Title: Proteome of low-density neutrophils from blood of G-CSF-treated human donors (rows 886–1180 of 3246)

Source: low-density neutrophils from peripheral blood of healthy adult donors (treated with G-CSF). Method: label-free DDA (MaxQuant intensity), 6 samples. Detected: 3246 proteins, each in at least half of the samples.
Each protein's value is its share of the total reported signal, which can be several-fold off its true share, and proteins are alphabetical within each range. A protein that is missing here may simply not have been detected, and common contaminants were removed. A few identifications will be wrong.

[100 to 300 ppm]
  ABCF1
  ACAA2
  ACAD9
  ACADM
  ACIN1
  ACP3
  ACTL6A
  ADAR
  ADD1
  ADD3
  ADGRG3
  ADSL
  AGL
  AHSA1
  AIF1
  ALAD
  ALDH16A1
  ALDH18A1
  AP2B1
  AP3B1
  AP3D1
  AP3M1
  APPL1
  ARAP1
  ARHGAP25
  ARHGAP9
  ATAD3A/ATAD3B
  ATL3
  ATP5F1D
  ATP5MF
  ATP6V0D1
  ATP6V1G1
  ATP8A1
  BANF1
  BAX
  BAZ1A
  BID
  BLVRA
  C1QBP
  CAD
  CAPRIN1
  CAPZA2
  CBX5
  CCAR1
  CCDC88B
  CD59
  CD82
  CDA
  CDK1
  CDK5RAP3
  CHTOP
  CNDP2
  CNOT1
  COASY
  COPZ1
  COX6B1
  CRLF3
  CROCC
  CSDE1
  CTBP1
  CTPS1
  CTSZ
  CUL2
  CYCS
  DAD1
  DBI
  DCPS
  DCTN2
  DDT/DDTL
  DDX19B/DDX19A
  DDX42
  DDX46
  DECR1
  DKC1
  DNAJA2
  DNAJC7
  DNAJC8
  DNAJC9
  DOCK11
  DOK3
  ECH1
  ECPAS
  EIF1
  EIF1AX/EIF1AY
  EIF2AK2
  EIF4E
  EIF4H
  EIF5B
  EIF6
  ELOC
  ERH
  ERLIN1
  ESD
  ETFA
  ETFB
  FARSB
  FBL
  FCER1G
  FH
  FNBP1
  FYB1
  GET3
  GIT2
  GLO1
  GLOD4
  GMPPA
  GNAI3
  GRIPAP1
  GRK6
  GRPEL1
  GSDMD
  HARS1/HARS2
  HAT1
  HEXA
  HLA-A
  HMGB3
  HNRNPDL
  HNRNPH2
  HNRNPLL
  HSP90AB2P
  IARS2
  IDE
  IDI1
  IGKC
  IKZF1
  ILK
  KTN1
  LARP1
  LGALS3
  LIG1
  LNPEP
  LRRK2
  LYPLA2
  MAP4
  MCEMP1
  MCU
  METAP2
  MGAM
  MLEC
  MOB1A/MOB1B
  MOGS
  MTA2
  MUC16
  MYCBP
  MYO1G
  NAA15
  NADK
  NCBP1
  NCKAP1L
  NCLN
  NDRG1
  NDUFA10
  NDUFA4
  NDUFV1
  NEDD8
  NFKB1
  NHERF1
  NIPSNAP3A
  NMI
  NOP56
  NOP58
  NUP205
  NUP50
  NUP93
  OSBPL8
  PABPN1/BCL2L2
  PACSIN2
  PAFAH1B1
  PARP1
  PARVG
  PDCD6
  PDHB
  PDS5B
  PDXDC1/PDXDC2P
  PDXK
  PGLS
  PLBD1
  PLCH1
  PLSCR1
  PNN
  PPIH
  PPM1G
  PPP1CB
  PPP1R12A
  PRDX1
  PRDX2
  PREX1
  PRPF6
  PRSS57
  PSMB4
  PSMB7
  PSMC3
  PSMD4
  PSMD7
  PSPC1
  PSTPIP2
  PTMA
  PTPN11
  QSOX1
  RAB18
  RAB2A
  RAB44
  RAB8A
  RANBP2
  RASGRP2
  RBBP7
  RBM25
  RBM3
  RBM39
  RBM8A
  RCSD1
  RELA
  RNASET2
  ROCK1
  RP2
  RPS15
  RPS6KA1
  RRM1
  RUVBL1
  SAMHD1
  SART3
  SASH3
  SDF2L1
  SEC16A
  SEC22B
  SEC23A
  SEC24C
  SEC24D
  SEPTIN9
  SF1
  SF3A2
  SF3B6
  SGTA
  SH3BGRL
  SH3BGRL3
  SIGLEC5
  SIRPA/SIRPB1
  SKP1
  SLC16A3
  SLC25A24
  SLC3A2
  SLK
  SMARCC2
  SMU1
  SNRNP40
  SNRPA
  SNRPA1
  SNRPE
  SP100
  SPCS1
  SPCS2
  SPCS3
  SRI
  SRM
  SRP14
  SRP72
  SRSF3
  SRSF6
  STK24
  STK4
  STOML2
  SVIL
  SYPL1
  SYTL1
  TAOK3
  TBCB
  TCN1
  TECR
  TES
  TIAL1
  TKFC
  TM9SF2
  TMED10
  TMEM30A
  TOP2A
  TOR1A
  TPM4
  TRA2B
  TRAP1
  TTLL12
  TUBB8/TUBB8B
  TXNL1
  UBE2M
  UBQLN1
  UBR4
  USP14
  VBP1
  VPS29
  VPS4B
  WAS
  XPNPEP1
  XPOT
  XRN2
  ZC3HAV1
  ZMPSTE24